## XP_003125211.1 calmodulin, Sus scrofa

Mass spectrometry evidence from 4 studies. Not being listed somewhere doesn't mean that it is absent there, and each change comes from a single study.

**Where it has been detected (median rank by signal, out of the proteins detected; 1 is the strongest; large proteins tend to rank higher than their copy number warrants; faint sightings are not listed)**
- muscle satellite cells: #56 of 2700 (1 study)
- maxillary alveolar bone: #84 of 430 (1 study)
- skeletal muscle: #190 of 1800 (2 studies, 170 to 200)
- triceps brachii muscle: #150 of 950 (1 study)
- biceps femoris muscle: #150 of 910 (1 study)
- skeletal muscle (upper arm): #210 of 1600 (1 study)
- skeletal muscle (thigh): #220 of 1700 (1 study)
- heart: #290 of 1300 (2 studies, 220 to 360)
- mandibular alveolar bone: #250 of 400 (1 study)